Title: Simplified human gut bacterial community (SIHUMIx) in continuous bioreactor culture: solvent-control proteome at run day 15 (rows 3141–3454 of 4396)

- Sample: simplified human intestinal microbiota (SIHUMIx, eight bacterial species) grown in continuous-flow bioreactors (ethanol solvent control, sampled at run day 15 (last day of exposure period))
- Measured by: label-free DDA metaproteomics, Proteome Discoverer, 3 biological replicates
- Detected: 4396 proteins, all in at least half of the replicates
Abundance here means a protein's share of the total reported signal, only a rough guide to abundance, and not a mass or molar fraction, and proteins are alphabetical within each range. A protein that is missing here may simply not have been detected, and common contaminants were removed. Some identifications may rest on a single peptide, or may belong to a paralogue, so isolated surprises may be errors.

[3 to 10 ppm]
id	protein id	name	organism
A0A6P1YUQ8	A0A6P1YUQ8	Precorrin-2 C(20)-methyltransferase OS	
A0A6P1YUZ3	A0A6P1YUZ3	NAD(P)/FAD-dependent oxidoreductase OS	
A0A6P1YVL1	A0A6P1YVL1	Aspartate carbamoyltransferase regulatory chain OS	
A0A6P1YWB4	A0A6P1YWB4	Lactate utilization protein OS	
A0A6P1YWD1	A0A6P1YWD1	Multifunctional fusion protein OS	
A0A6P1YWS4	A0A6P1YWS4	Acetolactate synthase OS	
A0A6P1YWW0	A0A6P1YWW0	ATP-dependent Clp protease ATP-binding subunit OS	
A0A6P1YXA1	A0A6P1YXA1	Phosphate acyltransferase OS	
A0A6P1YXJ2	A0A6P1YXJ2	Precorrin-4 C(11)-methyltransferase OS	
A0A6P1YXW6	A0A6P1YXW6	Methylglyoxal synthase OS	
A0A6P1YY19	A0A6P1YY19	Aspartate--tRNA(Asp/Asn) ligase OS	
A0A6P1YYA0	A0A6P1YYA0	Phosphoesterase OS	
A0A6P1YZ01	A0A6P1YZ01	Phosphoribosylamine--glycine ligase OS	
A0A6P1YZ49	A0A6P1YZ49	Polyphosphate kinase OS	
A0A6P1YZG4	A0A6P1YZG4	Uncharacterized protein OS	
A0A6P1YZH3	A0A6P1YZH3	Aminoacyl-histidine dipeptidase OS	
A0A6P1YZJ4	A0A6P1YZJ4	V-type ATP synthase alpha chain OS	
A0A6P1YZM5	A0A6P1YZM5	Uncharacterized protein OS	
A0A6P1YZR1	A0A6P1YZR1	V-type ATP synthase beta chain OS	
A0A6P1Z007	A0A6P1Z007	Beta-galactosidase OS	
A0A6P1Z098	A0A6P1Z098	ATP-dependent zinc metalloprotease FtsH OS	
A0A6P1Z0H1	A0A6P1Z0H1	5-dehydro-2-deoxygluconokinase OS	
A0A6P1Z140	A0A6P1Z140	UDP-N-acetylglucosamine--N-acetylmuramyl-(pentapeptide) pyrophosphoryl-undecaprenol N-acetylglucosamine transferase OS	
A0A6P1Z1V8	A0A6P1Z1V8	Pentapeptide repeat-containing protein OS	
A0A6P1Z1X0	A0A6P1Z1X0	Uncharacterized protein OS	
A0A6P1Z270	A0A6P1Z270	50S ribosomal protein L33 OS	
A0A6P1Z2D7	A0A6P1Z2D7	Inosose dehydratase OS	
A0A6P1Z2G1	A0A6P1Z2G1	F420-0--gamma-glutamyl ligase OS	
A0A6P1Z2I9	A0A6P1Z2I9	Putative N-acetylmannosamine-6-phosphate 2-epimerase OS	
A0A6P1Z2K9	A0A6P1Z2K9	Indolepyruvate oxidoreductase subunit IorA OS	
A0A6P1Z2Q6	A0A6P1Z2Q6	Aminopeptidase P family protein OS	
A0A6P1Z2T7	A0A6P1Z2T7	Ornithine carbamoyltransferase OS	
A0A6P1Z3F3	A0A6P1Z3F3	Uncharacterized protein OS	
A0A6P1Z3K0	A0A6P1Z3K0	Translation initiation factor IF-3 OS	
A0A6P1Z445	A0A6P1Z445	Amidophosphoribosyltransferase OS	
A0A6P1Z4B0	A0A6P1Z4B0	Pentapeptide repeat-containing protein OS	
A0A6P1Z4Q7	A0A6P1Z4Q7	Trypsin-like serine protease OS	
A0A6P1Z5D3	A0A6P1Z5D3	Hypoxanthine phosphoribosyltransferase OS	
A0A6P1Z5V8	A0A6P1Z5V8	HPr family phosphocarrier protein OS	
A0A6P1Z630	A0A6P1Z630	Nicotinate phosphoribosyltransferase OS	
A0A6P1Z681	A0A6P1Z681	Aminotransferase class I/II-fold pyridoxal phosphate-dependent enzyme OS	
A0A6P1Z690	A0A6P1Z690	Elongation factor P OS	
A0A6P1Z698	A0A6P1Z698	Transcription termination factor Rho OS	
A0A6P1Z6F6	A0A6P1Z6F6	Diaminopropionate ammonia-lyase OS	
A0A6P1Z6I7	A0A6P1Z6I7	LCP family protein OS	
A0A6P1Z6Q0	A0A6P1Z6Q0	Uncharacterized protein OS	
A0A6P1Z767	A0A6P1Z767	UDP-N-acetylmuramoyl-L-alanyl-D-glutamate--2,6-diaminopimelate ligase OS	
A0A6P1Z7D2	A0A6P1Z7D2	Peptidyl-prolyl cis-trans isomerase OS	
A0A6P1Z7N8	A0A6P1Z7N8	NAD-dependent epimerase/dehydratase family protein OS	
A0A6P1Z824	A0A6P1Z824	Sugar ABC transporter permease OS	
A0A6P1Z8C0	A0A6P1Z8C0	Uncharacterized protein OS	
A0A6P1Z8J1	A0A6P1Z8J1	Phosphoribosylaminoimidazolecarboxamide formyltransferase OS	
A0A6P1Z8T7	A0A6P1Z8T7	Argininosuccinate lyase OS	
A0A6P1Z900	A0A6P1Z900	Uncharacterized protein OS	
A0A6P1ZA67	A0A6P1ZA67	Aminotransferase class I/II-fold pyridoxal phosphate-dependent enzyme OS	
A0A6P1ZAH3	A0A6P1ZAH3	DUF4968 domain-containing protein OS	
A0A6P1ZBD0	A0A6P1ZBD0	Alpha/beta hydrolase OS	
accC	P24182	Biotin carboxylase	Escherichia coli
ade	C4IKK7	Adenine deaminase OS	Clostridium butyricum
ANACAC_01372	B0MCT0	NIF system FeS cluster assembly NifU N-terminal domain-containing protein	Anaerostipes caccae
ANACAC_01512	B0MD69	Metallo-beta-lactamase domain protein OS	Anaerostipes caccae
ANACAC_02144	B0MFP5	DAK2 domain protein OS	Anaerostipes caccae
ANACAC_02536	B0MFK0	Phosphoenolpyruvate carboxykinase (ATP) OS	Anaerostipes caccae
ANACAC_03042	B0MHT0	Lipoprotein OS	Anaerostipes caccae
ANACAC_03049	B0MHT7	Glutamate dehydrogenase OS	Anaerostipes caccae
ANACAC_03123	B0MI11	Sigma-54 interaction domain protein OS	Anaerostipes caccae
ANACAC_03734	B0MJC2	Oxidoreductase, short chain dehydrogenase/reductase family protein OS	Anaerostipes caccae
argF	B0M9C8	Ornithine carbamoyltransferase OS	Anaerostipes caccae
asd	B0MCE7	Aspartate-semialdehyde dehydrogenase OS	Anaerostipes caccae
aspS	B0MCR3	Aspartate--tRNA ligase OS	Anaerostipes caccae
atpA	B0MFM7	ATP synthase subunit alpha OS	Anaerostipes caccae
atpD	B0MFM5	ATP synthase subunit beta OS	Anaerostipes caccae
atpG	C4IEC7	ATP synthase gamma chain OS	Clostridium butyricum
bfr	P0ABD3	Bacterioferritin	Escherichia coli
BL0875	Q8G5X6	Dipeptidase	Bifidobacterium longum
BT_0073	Q8ABN7	Putative ABC transporter, ATP-binding protein OS	Bacteroides thetaiotaomicron
BT_0141	Q8ABG9	SusD homolog OS	Bacteroides thetaiotaomicron
BT_0150	Q8ABG0	Putative ferric aerobactin receptor OS	Bacteroides thetaiotaomicron
BT_0166	Q8ABE4	Putative thiol-disulfide isomerase OS	Bacteroides thetaiotaomicron
BT_0218	Q8AB92	Thioredoxin (TRX) OS	Bacteroides thetaiotaomicron
BT_0241	Q8AB70	DUF3244 domain-containing protein	Bacteroides thetaiotaomicron
BT_0255	Q8AB56	UPF0033 domain-containing protein OS	Bacteroides thetaiotaomicron
BT_0296	Q8AB16	Putative xanthan lyase XalB OS	Bacteroides thetaiotaomicron
BT_0306	Q8AB06	Outer membrane protein oprM OS	Bacteroides thetaiotaomicron
BT_0456	Q8AAK8	Beta-N-acetylhexosaminidase OS	Bacteroides thetaiotaomicron
BT_0510	Q8AAF5	Putative heme biosynthesis protein OS	Bacteroides thetaiotaomicron
BT_0519	Q8AAE6	Protein with hemerythrin HHE cation binding region OS	Bacteroides thetaiotaomicron
BT_0524	Q8AAE1	Putative two-component system response regulator OS	Bacteroides thetaiotaomicron
BT_0531	Q8AAD4	Anthranilate synthase component II OS	Bacteroides thetaiotaomicron
BT_0546	Q8AAB9	FrrB	Bacteroides thetaiotaomicron
BT_0549	Q8AAB6	Putative thioredoxin OS	Bacteroides thetaiotaomicron
BT_0583	Q8AA82	Putative membrane protein OS	Bacteroides thetaiotaomicron
BT_0584	Q8AA81	Putative outer membrane protein OS	Bacteroides thetaiotaomicron
BT_0682	Q8A9Y3	Two-component system response regulator OS	Bacteroides thetaiotaomicron
BT_0689	Q8A9X6	Putative two-component system sensor histidine kinase OS	Bacteroides thetaiotaomicron
BT_0695	Q8A9X0	ABC transporter, permease protein OS	Bacteroides thetaiotaomicron
BT_0725	Q8A9U0	dTDP-4-dehydrorhamnose reductase OS	Bacteroides thetaiotaomicron
BT_0756	Q8A9Q9	Iduronate 2-sulfatase OS	Bacteroides thetaiotaomicron
BT_0797	Q8A9L8	Transcriptional regulator, ArsR family OS	Bacteroides thetaiotaomicron
BT_0869	Q8A9E6	Lipocalin-like domain-containing protein OS	Bacteroides thetaiotaomicron
BT_0881	Q8A9D4	DUF4891 domain-containing protein	Bacteroides thetaiotaomicron
BT_0944	Q8A973	Uncharacterized protein	Bacteroides thetaiotaomicron
BT_0955	Q8A962	HlyD_D23 domain-containing protein OS	Bacteroides thetaiotaomicron
BT_0960	Q8A957	Putative TonB-dependent outer membrane receptor OS	Bacteroides thetaiotaomicron
BT_0998	Q8A919	Two-component system sensor histidine kinase OS	Bacteroides thetaiotaomicron
BT_1016	Q8A901	Conserved protein with a conserved patatin-like phospholipase domain OS	Bacteroides thetaiotaomicron
BT_1059	Q8A8V8	UDP-glucuronate decarboxylase OS	Bacteroides thetaiotaomicron
BT_1110	Q8A8Q7	Uncharacterized protein	Bacteroides thetaiotaomicron
BT_1148	Q8A8L9	Putative NADH dehydrogenase/NAD(P)H nitroreductase OS	Bacteroides thetaiotaomicron
BT_1171	Q8A8J6	Glyoxalase family-like protein OS	Bacteroides thetaiotaomicron
BT_1175	Q8A8J2	Glycosyltransferase family 1 protein	Bacteroides thetaiotaomicron
BT_1247	Q8A8C0	TonB-dependent Receptor Plug Domain	Bacteroides thetaiotaomicron
BT_1263	Q8A8A4	Protein ppBat	Bacteroides thetaiotaomicron
BT_1340	Q8A834	Putative lipopolysaccharide biosynthesis glycosyltransferase OS	Bacteroides thetaiotaomicron
BT_1344	Q8A830	Glycoside transferase family 4 OS	Bacteroides thetaiotaomicron
BT_1369	Q8A805	DUF4348 domain-containing protein	Bacteroides thetaiotaomicron
BT_1400	Q8A7X4	Putative hydrolase OS	Bacteroides thetaiotaomicron
BT_1523	Q8A7K1	Phosphatidylinositol phosphate synthase	Bacteroides thetaiotaomicron
BT_1528	Q8A7J6	Histidine kinase OS	Bacteroides thetaiotaomicron
BT_1627	Q8A798	Beta-N-acetylhexosaminidase OS	Bacteroides thetaiotaomicron
BT_1677	Q8A748	Putative hydrolase OS	Bacteroides thetaiotaomicron
BT_1684	Q8A741	Acetyltransf_6 domain-containing protein OS	Bacteroides thetaiotaomicron
BT_1754	Q8A6X1	Two-component system sensor histidine kinase/response regulator, hybrid (One component system) OS	Bacteroides thetaiotaomicron
BT_1783	Q8A6U3	Cation/H+ antiporter OS	Bacteroides thetaiotaomicron
BT_1820	Q8A6Q6	Pyruvate dehydrogenase OS	Bacteroides thetaiotaomicron
BT_1858	Q8A6L9	2-isopropylmalate synthase OS	Bacteroides thetaiotaomicron
BT_1876	Q8A6K5	Putative anti-sigma factor OS	Bacteroides thetaiotaomicron
BT_1921	Q8A6G3	Putative cell wall biosynthesis related protein OS	Bacteroides thetaiotaomicron
BT_1922	Q8A6G2	Putative N-acetylmuramoyl-L-alanine amidase OS	Bacteroides thetaiotaomicron
BT_1966	Q8A6B8	Multidrug resistance protein, AcrB/AcrD family OS	Bacteroides thetaiotaomicron
BT_2030	Q8A656	Rpn family recombination-promoting nuclease/putative transposase	Bacteroides thetaiotaomicron
BT_2066	Q8A620	Putative oxidoreductase OS	Bacteroides thetaiotaomicron
BT_2135	Q8A5V1	Putative lipoprotein OS	Bacteroides thetaiotaomicron
BT_2149	Q8A5T9	7,8-dihydroneopterin aldolase OS	Bacteroides thetaiotaomicron
BT_2214	Q8A5M4	DUF4129 domain-containing protein OS	Bacteroides thetaiotaomicron
BT_2216	Q8A5M2	Stage II sporulation protein M	Bacteroides thetaiotaomicron
BT_2246	Q8A5J3	Uncharacterized protein	Bacteroides thetaiotaomicron
BT_2328	Q8A5B1	DUF3800 domain-containing protein	Bacteroides thetaiotaomicron
BT_2371	Q8A571	Putative protease/amidase OS	Bacteroides thetaiotaomicron
BT_2511	Q8A4T6	Putative transcription regulator OS	Bacteroides thetaiotaomicron
BT_2621	Q8A4H8	Putative O-antigen related protein OS	Bacteroides thetaiotaomicron
BT_2657	Q8A4E2	Putative lipoprotein OS	Bacteroides thetaiotaomicron
BT_2768	Q8A436	Uncharacterized protein	Bacteroides thetaiotaomicron
BT_2826	Q8A3X8	Two-component system sensor histidine kinase/response regulator, hybrid (One component system) OS	Bacteroides thetaiotaomicron
BT_2854	Q8A3V0	Periplasmic beta-glucosidase OS	Bacteroides thetaiotaomicron
BT_2919	Q8A3N5	SusD homolog OS	Bacteroides thetaiotaomicron
BT_2971	Q8A3I3	Two-component system sensor histidine kinase/response regulator, hybrid (One-component system) OS	Bacteroides thetaiotaomicron
BT_3005	Q8A3E9	Uncharacterized protein	Bacteroides thetaiotaomicron
BT_3006	Q8A3E8	Regulator of chromosome condensation, RCC1 OS	Bacteroides thetaiotaomicron
BT_3009	Q8A3E5	Beta-glucosidase (Gentiobiase) OS	Bacteroides thetaiotaomicron
BT_3023	Q8A3D1	Alkaline phosphatase	Bacteroides thetaiotaomicron
BT_3049	Q8A3A5	Two-component system sensor histidine kinase/response regulator, hybrid (One-component system) OS	Bacteroides thetaiotaomicron
BT_3073	Q8A382	tRNA-dihydrouridine synthase OS	Bacteroides thetaiotaomicron
BT_3078	Q8A377	5-nitroimidazole antibiotic resistance protein OS	Bacteroides thetaiotaomicron
BT_3089	Q8A366	SusD homolog OS	Bacteroides thetaiotaomicron
BT_3090	Q8A365	SusC homolog OS	Bacteroides thetaiotaomicron
BT_3172	Q8A2Y3	Two-component system sensor histidine kinase/response regulator, hybrid (One-component system) OS	Bacteroides thetaiotaomicron
BT_3227	Q8A2S8	Putative ribonuclease P protein component OS	Bacteroides thetaiotaomicron
BT_3276	Q8A2M9	DUF5117 domain-containing protein	Bacteroides thetaiotaomicron
BT_3289	Q8A2L6	Dipeptidyl-peptidase OS	Bacteroides thetaiotaomicron
BT_3304	Q8A2K1	Possible protein-tyrosine-phosphatase OS	Bacteroides thetaiotaomicron
BT_3308	Q8A2J7	Putative zinc protease ymxG OS	Bacteroides thetaiotaomicron
BT_3318	Q8A2I7	Signal peptidase I OS	Bacteroides thetaiotaomicron
BT_3370	Q8A2D5	Glycoside transferase family 2 OS	Bacteroides thetaiotaomicron
BT_3371	Q8A2D4	Glycoside transferase family 2 OS	Bacteroides thetaiotaomicron
BT_3376	Q8A2C9	Nucleotide sugar transaminase OS	Bacteroides thetaiotaomicron
BT_3427	Q8A279	DUF3109 family protein	Bacteroides thetaiotaomicron
BT_3493	Q8A215	Putative outer membrane protein, probably involved in nutrient binding OS	Bacteroides thetaiotaomicron
BT_3639	Q8A1M2	ThiF family protein, putative dinucleotide-utilizing enzyme involved in molybdopterin and thiamine biosynthesis OS	Bacteroides thetaiotaomicron
BT_3688	Q8A1H3	Putative acetyltransferase OS	Bacteroides thetaiotaomicron
BT_3739	Q8A1C7	Na+/dicarboxylate or sulfate symporter OS	Bacteroides thetaiotaomicron
BT_3780	Q8A186	Putative glycosidase, PH117-related OS	Bacteroides thetaiotaomicron
BT_3838	Q8A133	Putative ABC transporter OS	Bacteroides thetaiotaomicron
BT_3861	Q8A110	Concanavalin A-like lectin/glucanase OS	Bacteroides thetaiotaomicron
BT_3879	Q8A0Z2	Putative translation initiation factor SUI1 OS	Bacteroides thetaiotaomicron
BT_3903	Q8A0W8	Transporter, putative OS	Bacteroides thetaiotaomicron
BT_3953	Q8A0R8	SusD homolog OS	Bacteroides thetaiotaomicron
BT_4082	Q8A0D9	SusD homolog OS	Bacteroides thetaiotaomicron
BT_4091	Q8A0D0	Sialic acid-specific 9-O-acetylesterase OS	Bacteroides thetaiotaomicron
BT_4154	Q8A067	Chitin deacetylase OS	Bacteroides thetaiotaomicron
BT_4248	Q89ZX3	Putative anti-sigma factor OS	Bacteroides thetaiotaomicron
BT_4424	Q89ZF3	Sorbitol dehydrogenase OS	Bacteroides thetaiotaomicron
BT_4446	Q89ZD1	Sugar phosphate isomerase/epimerase OS	Bacteroides thetaiotaomicron
BT_4448	Q89ZC9	Putative dehydrogenase OS	Bacteroides thetaiotaomicron
BT_4513	Q89Z64	Putative rRNA methylase OS	Bacteroides thetaiotaomicron
BT_4523	Q89Z54	Putative type I restriction enzyme EcoR124II protein OS	Bacteroides thetaiotaomicron
BT_4532	Q89Z45	Uncharacterized protein	Bacteroides thetaiotaomicron
BT_4542	Q89Z35	Type I restriction enzyme EcoR124II specificity protein OS	Bacteroides thetaiotaomicron
BT_4601	Q89YX9	Histone-like bacterial DNA-binding protein OS	Bacteroides thetaiotaomicron
BT_4629	Q89YV2	Transmembrane protein	Bacteroides thetaiotaomicron
BT_4754	Q89YH8	Cytosine-specific methyltransferase OS	Bacteroides thetaiotaomicron
carB	C4IMF3	Carbamoyl-phosphate synthase large chain OS	Clostridium butyricum
cbpA	P36659	Curved DNA-binding protein	Escherichia coli
CLORAM_00150	B0N0E0	DUF5105 domain-containing protein	Thomasclavelia ramosa
CLORAM_00310	B0N125	Peptidyl-prolyl cis-trans isomerase OS	Thomasclavelia ramosa
CLORAM_00618	B0N1Y3	D-cysteine desulfhydrase family protein OS	Thomasclavelia ramosa
CLORAM_00723	B0N287	Arsenate reductase family protein OS	Thomasclavelia ramosa
CLORAM_00997	B0N3H9	P-II family nitrogen regulator	Thomasclavelia ramosa
CLORAM_01101	B0N3T3	dUTP diphosphatase OS	Thomasclavelia ramosa
CLORAM_01317	B0N2M7	Alcohol dehydrogenase, iron-dependent OS	Thomasclavelia ramosa
CLORAM_01468	B0N4B7	Glycoside hydrolase family 1 protein OS	Thomasclavelia ramosa
CLORAM_01748	B0N537	Uncharacterized protein	Thomasclavelia ramosa
CLORAM_01767	B0N555	Glutamate dehydrogenase OS	Thomasclavelia ramosa
CLORAM_02405	B0N722	YtxH domain-containing protein	Thomasclavelia ramosa
CLORAM_02469	B0N786	Thioredoxin OS	Thomasclavelia ramosa
CLORAM_02525	B0N7E2	UPF0237 protein CLORAM_02525 OS	Thomasclavelia ramosa
clpB	C4IDX3	Chaperone protein ClpB OS	Clostridium butyricum
clpP	P0A6G7	ATP-dependent Clp protease proteolytic subunit	Escherichia coli
CLP_0090	C4ILR2	Polysaccharide biosynthesis protein CapD OS	Clostridium butyricum
CLP_0846	C4ICG9	Aminoglycoside N(3)-acetyltransferase OS	Clostridium butyricum
CLP_0884	C4ICK7	Ribose/galactose isomerase OS	Clostridium butyricum
CLP_1387	C4IKE7	Class II aldolase/adducin family protein OS	Clostridium butyricum
CLP_2032	C4IGM5	Cobalamin synthesis protein, P47K OS	Clostridium butyricum
CLP_2269	C4IIN3	Glycerol dehydrogenase OS	Clostridium butyricum
CLP_2392	C4IJ04	Bacterial extracellular solute-binding protein, family 5 OS	Clostridium butyricum
CLP_2400	C4IJ12	Single-stranded DNA binding protein OS	Clostridium butyricum
CLP_2854	C4IHX0	Putative beta-lactamase OS	Clostridium butyricum
CLP_3183	C4ICV7	Putative pleiotropic regulatory protein DegT OS	Clostridium butyricum
CLP_3278	C4ID49	M18 family aminopeptidase OS	Clostridium butyricum
CLP_3356	C4IDC7	Alpha-1,4 glucan phosphorylase OS	Clostridium butyricum
CLP_3689	C4IEA4	Tex domain protein OS	Clostridium butyricum
CLP_4065	C4IF86	Putative negative regulator of genetic competence MecB/ClpC OS	Clostridium butyricum
CLP_4285	C4IMM0	Putative peptidyl-prolyl cis-trans isomerase OS	Clostridium butyricum
coaE	Q89YY6	Dephospho-CoA kinase	Bacteroides thetaiotaomicron
cspA	P0A9X9	Cold shock protein CspA	Escherichia coli
cysK	C4IE08	Cysteine synthase OS	Clostridium butyricum
cysS	C4IF75	Cysteine--tRNA ligase OS	Clostridium butyricum
dapB	C4IIZ5	4-hydroxy-tetrahydrodipicolinate reductase OS	Clostridium butyricum
dhaK	C4IC76	Dihydroxyacetone kinase, DhaK subunit OS	Clostridium butyricum
dksA	P0ABS1	RNA polymerase-binding transcription factor DksA	Escherichia coli
eno	Q8G5I9	Enolase	Bifidobacterium longum
fabD	C4IHN9	Malonyl CoA-acyl carrier protein transacylase OS	Clostridium butyricum
fabF	P0AAI5	3-oxoacyl-[acyl-carrier-protein] synthase 2	Escherichia coli
fimA	P04128	Type-1 fimbrial protein, A chain	Escherichia coli
fklB	P0A9L3	FKBP-type 22 kDa peptidyl-prolyl cis-trans isomerase	Escherichia coli
fkpA	P45523	FKBP-type peptidyl-prolyl cis-trans isomerase FkpA	Escherichia coli
fucA	P0AB87	L-fuculose phosphate aldolase	Escherichia coli
gcvP	P33195	Glycine dehydrogenase (decarboxylating)	Escherichia coli
glaA	Q8A2Z5	Alpha-1,3-galactosidase A	Bacteroides thetaiotaomicron
glf	P37747	UDP-galactopyranose mutase	Escherichia coli
glmU	C4IML4	Bifunctional protein GlmU OS	Clostridium butyricum
glnS	P00962	Glutamine--tRNA ligase	Escherichia coli
glyS	C4IMP2	Glycine--tRNA ligase OS	Clostridium butyricum
gmhA	P63224	Phosphoheptose isomerase	Escherichia coli
grpE	P09372	Protein GrpE	Escherichia coli
guaA	C4IEL6	GMP synthase [glutamine-hydrolyzing] OS	Clostridium butyricum
guaB	P0ADG7	Inosine-5'-monophosphate dehydrogenase	Escherichia coli
gyrA	C4IMQ3	DNA gyrase subunit A OS	Clostridium butyricum
hfq	P0A6X3	RNA-binding protein Hfq	Escherichia coli
hisB	P06987	Histidine biosynthesis bifunctional protein HisB	Escherichia coli
hisG	P60757	ATP phosphoribosyltransferase	Escherichia coli
hslU	P0A6H5	ATP-dependent protease ATPase subunit HslU	Escherichia coli
hyaB	P0ACD8	Hydrogenase-1 large chain	Escherichia coli
ibpB	P0C058	Small heat shock protein IbpB	Escherichia coli
ihfB	P0A6Y1	Integration host factor subunit beta	Escherichia coli
ileS	C4IMH6	Isoleucine--tRNA ligase OS	Clostridium butyricum
infA	B0N4A4	Translation initiation factor IF-1 OS	Thomasclavelia ramosa
infA	B0MGW0	Translation initiation factor IF-1 OS	Anaerostipes caccae
ispH	C4IGM8	4-hydroxy-3-methylbut-2-enyl diphosphate reductase OS	Clostridium butyricum
lepA	C4IDG6	Elongation factor 4 OS	Clostridium butyricum
leuS	P07813	Leucine--tRNA ligase	Escherichia coli
metG_1	C4IMI6	Methionine--tRNA ligase OS	Clostridium butyricum
metK	B0N6Q7	S-adenosylmethionine synthase OS	Thomasclavelia ramosa
minD	P0AEZ3	Septum site-determining protein MinD	Escherichia coli
mltG	Q8AAN3	Endolytic murein transglycosylase OS	Bacteroides thetaiotaomicron
mnmA3	Q8A0Y3	tRNA-specific 2-thiouridylase MnmA 3	Bacteroides thetaiotaomicron
nfuA	P63020	Fe/S biogenesis protein NfuA	Escherichia coli
ntpB	C4IKP1	V-type ATP synthase beta chain OS	Clostridium butyricum
ntpE	C4IKN7	V-type proton ATPase subunit E OS	Clostridium butyricum
nusA	C4IJC2	Transcription termination/antitermination protein NusA OS	Clostridium butyricum
nusG	P0AFG0	Transcription termination/antitermination protein NusG	Escherichia coli
pfkA	B0N6W8	ATP-dependent 6-phosphofructokinase OS	Thomasclavelia ramosa
pfkB	B0MEG3	Tagatose-6-phosphate kinase OS	Anaerostipes caccae
pflA	P0A9N4	Pyruvate formate-lyase 1-activating enzyme	Escherichia coli
prfC	C4ILI2	Peptide chain release factor 3 OS	Clostridium butyricum
psd	Q8A5K8	Phosphatidylserine decarboxylase proenzyme	Bacteroides thetaiotaomicron
purA	B0MBL3	Adenylosuccinate synthetase OS	Anaerostipes caccae
queF	Q8A7G0	NADPH-dependent 7-cyano-7-deazaguanine reductase	Bacteroides thetaiotaomicron
rfbB	P37759	dTDP-glucose 4,6-dehydratase 1	Escherichia coli
rnfC	B0MDN1	Ion-translocating oxidoreductase complex subunit C OS	Anaerostipes caccae
rnhB	Q8A293	Ribonuclease HII	Bacteroides thetaiotaomicron
rpiA	P0A7Z0	Ribose-5-phosphate isomerase A	Escherichia coli
rplA	C4IF65	50S ribosomal protein L1 OS	Clostridium butyricum
rplC	B0N481	50S ribosomal protein L3 OS	Thomasclavelia ramosa
rplE	B0MGU9	50S ribosomal protein L5 OS	Anaerostipes caccae
rplF	C4IF40	50S ribosomal protein L6 OS	Clostridium butyricum
rplJ	C4IF64	50S ribosomal protein L10 OS	Clostridium butyricum
rplT	B0N7N0	50S ribosomal protein L20 OS	Thomasclavelia ramosa
rplX	C4IF44	50S ribosomal protein L24 OS	Clostridium butyricum
rpmB	C4IJG8	50S ribosomal protein L28 OS	Clostridium butyricum
rpmE	C4IEE4	50S ribosomal protein L31 OS	Clostridium butyricum
rpoA	B0N4A7	DNA-directed RNA polymerase subunit alpha OS	Thomasclavelia ramosa
rpoA	B0MGW4	DNA-directed RNA polymerase subunit alpha OS	Anaerostipes caccae
rpoC	B0MHE6	DNA-directed RNA polymerase subunit beta' OS	Anaerostipes caccae
rpoC	Q8G515	DNA-directed RNA polymerase subunit beta'	Bifidobacterium longum
rpsI	C4IF19	30S ribosomal protein S9 OS	Clostridium butyricum
rpsK	C4IF28	30S ribosomal protein S11 OS	Clostridium butyricum
rpsN	P0AG59	Small ribosomal subunit protein uS14	Escherichia coli
sepF	B0N2H6	Cell division protein SepF OS	Thomasclavelia ramosa
sspA	P0ACA3	Stringent starvation protein A	Escherichia coli
sucC	P0A836	Succinate--CoA ligase [ADP-forming] subunit beta	Escherichia coli
sun	C4IJH5	16S rRNA m5C967 methyltransferase OS	Clostridium butyricum
tagD	B0M984	Glycerol-3-phosphate cytidylyltransferase OS	Anaerostipes caccae
tig	Q88VE1	Trigger factor	Lactiplantibacillus plantarum
tmaR	P0A8M6	Pole-localizer protein TmaR	Escherichia coli
topA	C4IJD6	DNA topoisomerase 1 OS	Clostridium butyricum
tpx	P0A862	Thiol peroxidase	Escherichia coli
trpA	Q8AAD8	Tryptophan synthase alpha chain	Bacteroides thetaiotaomicron
uspD	P0AAB8	Universal stress protein D	Escherichia coli
xdhB	Q46800	Putative xanthine dehydrogenase FAD-binding subunit XdhB	Escherichia coli
ybeZ	P0A9K3	PhoH-like protein	Escherichia coli
yqeA	Q46807	Carbamate kinase-like protein YqeA	Escherichia coli
yqeB	Q46808	Uncharacterized protein YqeB	Escherichia coli
zwf	P0AC53	Glucose-6-phosphate 1-dehydrogenase	Escherichia coli